Secreted proteins of mouse RAW264.7 macrophages treated with the STING agonist DMXAA (rows 1–137 of 274)

DMXAA (vadimezan) binds and activates mouse STING but not human STING. This triggers TBK1–IRF3 and NF-κB signalling and the production of type I interferon and inflammatory cytokines. RAW264.7 macrophage-like cells were kept for 4 h in serum-free medium containing either DMXAA or the DMSO vehicle. Proteins in the conditioned medium were then precipitated, digested and compared by label-free mass spectrometry.

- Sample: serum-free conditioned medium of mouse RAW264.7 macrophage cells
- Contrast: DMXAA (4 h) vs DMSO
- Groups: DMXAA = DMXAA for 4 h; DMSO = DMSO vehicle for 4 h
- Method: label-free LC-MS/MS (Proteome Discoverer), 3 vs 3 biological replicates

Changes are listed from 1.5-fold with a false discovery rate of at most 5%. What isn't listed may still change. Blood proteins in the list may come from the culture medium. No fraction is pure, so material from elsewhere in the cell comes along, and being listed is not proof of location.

Of 1099 proteins tested, 141 were higher and 133 lower in “DMXAA” than in “DMSO”.

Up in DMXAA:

| gene | protein | fold | same direction in |
| --- | --- | --- | --- |
| Tnf | Tumor necrosis factor | 130x | 3/3 |
| Cxcl10 | C-X-C motif chemokine 10 | 86x | 3/3 |
| Ccl4 | C-C motif chemokine 4 | 73x | 3/3 |
| Ccl5 | C-C motif chemokine 5 | 37x | 3/3 |
| Ccl3 | C-C motif chemokine 3 | 32x | 3/3 |
| Ifnb1 | Interferon beta | 26x | 3/3 |
| Sdc4 | Syndecan-4 | 20x | 3/3 |
| Ube2d3 | Ubiquitin-conjugating enzyme E2 D3 | 18x | 3/3 |
| Cxcl2 | C-X-C motif chemokine 2 | 15x | 3/3 |
| Glg1 | Golgi apparatus protein 1 | 8.4x | 3/3 |
| Ccl2 | C-C motif chemokine 2 | 7.3x | 3/3 |
| Fam3c | Protein FAM3C | 6x | 3/3 |
| Calm1 | Calmodulin-1 | 6x | 3/3 |
| Tor3a | Torsin-3A | 5.4x | 3/3 |
| H2-T23 | H-2 class I histocompatibility antigen, D-37 alpha chain | 5.3x | 3/3 |
| Lrpap1 | Alpha-2-macroglobulin receptor-associated protein | 5.3x | 3/3 |
| H1-3 | Histone H1.3 | 5.2x | 3/3 |
| Tgfbr1 | TGF-beta receptor type-1 | 4.5x | 3/3 |
| Mthfd1 | C-1-tetrahydrofolate synthase, cytoplasmic | 4.3x | 3/3 |
| Icam2 | Intercellular adhesion molecule 2 | 4.2x | 3/3 |
| Cpd | Carboxypeptidase D | 4x | 3/3 |
| Golim4 | Golgi integral membrane protein 4 | 4x | 3/3 |
| Sema4d | Semaphorin-4D | 4x | 3/3 |
| Qsox2 | Sulfhydryl oxidase 2 | 3.6x | 3/3 |
| Ldlr | Low-density lipoprotein receptor | 3.4x | 3/3 |
| Umps | Uridine 5'-monophosphate synthase | 3.4x | 3/3 |
| Pfkl | ATP-dependent 6-phosphofructokinase, liver type | 3.3x | 3/3 |
| Lsm4 | U6 snRNA-associated Sm-like protein LSm4 | 3.3x | 3/3 |
| Gmpr2 | GMP reductase 2 | 3.1x | 3/3 |
| Slc3a2 | Amino acid transporter heavy chain SLC3A2 | 3.1x | 3/3 |
| H2-K1 | H-2 class I histocompatibility antigen, K-D alpha chain | 3x | 3/3 |
| Nectin1 | Nectin-1 | 3x | 3/3 |
| Pygb | Glycogen phosphorylase, brain form | 3x | 3/3 |
| Ddx5 | Probable ATP-dependent RNA helicase DDX5 | 3x | 3/3 |
| Rpl22 | Large ribosomal subunit protein eL22 | 2.9x | 3/3 |
| H2-L | H-2 class I histocompatibility antigen, L-D alpha chain | 2.9x | 3/3 |
| Urod | Uroporphyrinogen decarboxylase | 2.9x | 3/3 |
| H1-2 | Histone H1.2 | 2.9x | 3/3 |
| H1-4 | Histone H1.4 | 2.9x | 3/3 |
| Sirpa | Tyrosine-protein phosphatase non-receptor type substrate 1 | 2.9x | 3/3 |
| Sorl1 | Sortilin-related receptor | 2.9x | 3/3 |
| Plod2 | Procollagen-lysine,2-oxoglutarate 5-dioxygenase 2 | 2.9x | 3/3 |
| Pfkp | ATP-dependent 6-phosphofructokinase, platelet type | 2.8x | 3/3 |
| Abce1 | ATP-binding cassette sub-family E member 1 | 2.8x | 3/3 |
| H2-D1 | H-2 class I histocompatibility antigen, D-D alpha chain | 2.8x | 3/3 |
| Il1rn | Interleukin-1 receptor antagonist protein | 2.7x | 3/3 |
| Colgalt1 | Procollagen galactosyltransferase 1 | 2.7x | 3/3 |
| Rpl23 | Large ribosomal subunit protein uL14 | 2.6x | 3/3 |
| Csf2ra | Granulocyte-macrophage colony-stimulating factor receptor subunit alpha | 2.5x | 3/3 |
| Gmds | GDP-mannose 4,6 dehydratase | 2.5x | 3/3 |
| Gmps | GMP synthase [glutamine-hydrolyzing] | 2.5x | 3/3 |
| Aprt | Adenine phosphoribosyltransferase | 2.5x | 3/3 |
| Rpl21 | Large ribosomal subunit protein eL21 | 2.5x | 3/3 |
| Acadl | Long-chain specific acyl-CoA dehydrogenase, mitochondrial | 2.4x | 3/3 |
| Sarnp | SAP domain-containing ribonucleoprotein | 2.4x | 3/3 |
| Lpl | Lipoprotein lipase | 2.4x | 3/3 |
| B4galnt1 | Beta-1,4 N-acetylgalactosaminyltransferase 1 | 2.4x | 3/3 |
| Tnpo3 | Transportin-3 | 2.3x | 3/3 |
| Adsl | Adenylosuccinate lyase | 2.3x | 3/3 |
| Lrp5 | Low-density lipoprotein receptor-related protein 5 | 2.3x | 3/3 |
| Itgam | Integrin alpha-M | 2.3x | 3/3 |
| Tyms | Thymidylate synthase | 2.3x | 3/3 |
| Bsg | Basigin | 2.3x | 3/3 |
| H1-5 | Histone H1.5 | 2.2x | 3/3 |
| Rpl3 | Large ribosomal subunit protein uL3 | 2.2x | 3/3 |
| Capza2 | F-actin-capping protein subunit alpha-2 | 2.2x | 3/3 |
| Eipr1 | EARP and GARP complex-interacting protein 1 | 2.2x | 3/3 |
| Phgdh | D-3-phosphoglycerate dehydrogenase | 2.2x | 3/3 |
| Il6ra | Interleukin-6 receptor subunit alpha | 2.1x | 3/3 |

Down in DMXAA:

| gene | name | fold | same direction in |
| --- | --- | --- | --- |
| Rsl1d1 | Ribosomal L1 domain-containing protein 1 | 10x | 3/3 |
| Lyz1 | Lysozyme C-1 | 5.4x | 3/3 |
| Slpi | Antileukoproteinase | 5.4x | 3/3 |
| Eif4b | Eukaryotic translation initiation factor 4B | 5x | 3/3 |
| Eif1ax | Eukaryotic translation initiation factor 1A, X-chromosomal | 3.9x | 3/3 |
| Pin4 | Peptidyl-prolyl cis-trans isomerase NIMA-interacting 4 | 3.9x | 3/3 |
| Qpct | Glutaminyl-peptide cyclotransferase | 3.7x | 3/3 |
| Mcm6 | DNA replication licensing factor MCM6 | 3.5x | 3/3 |
| Lfng | Beta-1,3-N-acetylglucosaminyltransferase lunatic fringe | 3.3x | 3/3 |
| Dars1 | Aspartate--tRNA ligase, cytoplasmic | 3.3x | 3/3 |
| Lmna | Prelamin-A/C | 3.3x | 3/3 |
| Pin1 | Peptidyl-prolyl cis-trans isomerase NIMA-interacting 1 | 3x | 3/3 |
| Serpinf1 | Pigment epithelium-derived factor | 3x | 3/3 |
| Dhfr | Dihydrofolate reductase | 2.9x | 3/3 |
| Ang | Angiogenin | 2.9x | 3/3 |
| Fn1 | Fibronectin | 2.9x | 3/3 |
| Hnrnpul1 | Heterogeneous nuclear ribonucleoprotein U-like protein 1 | 2.8x | 3/3 |
| Dpysl2 | Dihydropyrimidinase-related protein 2 | 2.8x | 3/3 |
| Hdgf | Hepatoma-derived growth factor | 2.8x | 3/3 |
| Fkbp3 | Peptidyl-prolyl cis-trans isomerase FKBP3 | 2.7x | 3/3 |
| Cdv3 | Protein CDV3 | 2.6x | 3/3 |
| Denr | Density-regulated protein | 2.6x | 3/3 |
| Map4 | Microtubule-associated protein 4 | 2.6x | 3/3 |
| Apex1 | DNA repair nuclease/redox regulator APEX1 | 2.4x | 3/3 |
| Hmgn1 | Non-histone chromosomal protein HMG-14 | 2.3x | 3/3 |
| Mcm2 | DNA replication licensing factor MCM2 | 2.3x | 3/3 |
| Trnt1 | CCA tRNA nucleotidyltransferase 1, mitochondrial | 2.3x | 3/3 |
| Sdf2l1 | Stromal cell-derived factor 2-like protein 1 | 2.3x | 3/3 |
| Lrrfip1 | Leucine-rich repeat flightless-interacting protein 1 | 2.3x | 3/3 |
| Plek | Pleckstrin | 2.3x | 3/3 |
| Hcls1 | Hematopoietic lineage cell-specific protein | 2.3x | 3/3 |
| Hmgn5 | High mobility group nucleosome-binding domain-containing protein 5 | 2.3x | 3/3 |
| Jpt2 | Jupiter microtubule associated homolog 2 | 2.3x | 3/3 |
| Erp29 | Endoplasmic reticulum resident protein 29 | 2.3x | 3/3 |
| Hgfac | Hepatocyte growth factor activator serine protease | 2.2x | 3/3 |
| Cbx3 | Chromobox protein homolog 3 | 2.2x | 3/3 |
| Kpna2 | Importin subunit alpha-1 | 2.2x | 3/3 |
| Septin2 | Septin-2 | 2.2x | 3/3 |
| Vps26a | Vacuolar protein sorting-associated protein 26A | 2.2x | 3/3 |
| Mapre1 | Microtubule-associated protein RP/EB family member 1 | 2.2x | 3/3 |
| Marcksl1 | MARCKS-related protein | 2.1x | 3/3 |
| Stc2 | Stanniocalcin-2 | 2.1x | 3/3 |
| St13 | Hsc70-interacting protein | 2.1x | 3/3 |
| Chmp4b | Charged multivesicular body protein 4b | 2.1x | 3/3 |
| Yars1 | Tyrosine--tRNA ligase, cytoplasmic | 2.1x | 3/3 |
| Ptpn6 | Tyrosine-protein phosphatase non-receptor type 6 | 2.1x | 3/3 |
| Magoh | Protein mago nashi homolog | 2.1x | 3/3 |
| Lmnb1 | Lamin-B1 | 2.1x | 3/3 |
| Dnajb11 | DnaJ homolog subfamily B member 11 | 2x | 3/3 |
| Nudcd2 | NudC domain-containing protein 2 | 2x | 3/3 |
| Pdcd5 | Programmed cell death protein 5 | 2x | 3/3 |
| Cfh | Complement factor H | 2x | 3/3 |
| Ube2i | SUMO-conjugating enzyme UBC9 | 2x | 3/3 |
| B3GNT2 | N-acetyllactosaminide beta-1,3-N-acetylglucosaminyltransferase 2 | 2x | 3/3 |
| Bola1 | BolA-like protein 1 | 2x | 3/3 |
| Chchd2 | Coiled-coil-helix-coiled-coil-helix domain-containing protein 2 | 2x | 3/3 |
| Lrp6 | Low-density lipoprotein receptor-related protein 6 | 1.9x | 3/3 |
| Hpf1 | Histone PARylation factor 1 | 1.9x | 3/3 |
| Gdi2 | Rab GDP dissociation inhibitor beta | 1.9x | 3/3 |
| Rcc2 | Protein RCC2 | 1.9x | 3/3 |
| Txndc5 | Thioredoxin domain-containing protein 5 | 1.9x | 3/3 |
| Mcm7 | DNA replication licensing factor MCM7 | 1.9x | 3/3 |
| Eif3g | Eukaryotic translation initiation factor 3 subunit G | 1.9x | 3/3 |
| Cant1 | Soluble calcium-activated nucleotidase 1 | 1.9x | 3/3 |
| Cars1 | Cysteine--tRNA ligase, cytoplasmic | 1.9x | 3/3 |
| Ppid | Peptidyl-prolyl cis-trans isomerase D | 1.9x | 3/3 |
| Pdia4 | Protein disulfide-isomerase A4 | 1.9x | 3/3 |
| Idh1 | Isocitrate dehydrogenase [NADP] cytoplasmic | 1.9x | 3/3 |

The largest increases include the cytokines and chemokines expected from STING activation: TNF, CXCL10, CCL3, CCL4, CCL5, CCL2, CXCL2 and interferon beta. These reflect combined IRF3 and NF-κB signalling. Conditioned medium also carries intracellular proteins released by damaged or dying cells, so shifts in nuclear and translation proteins, such as the rise in histone H1.3 and the fall in MCM helicase subunits, may reflect changes in cell release rather than regulated secretion.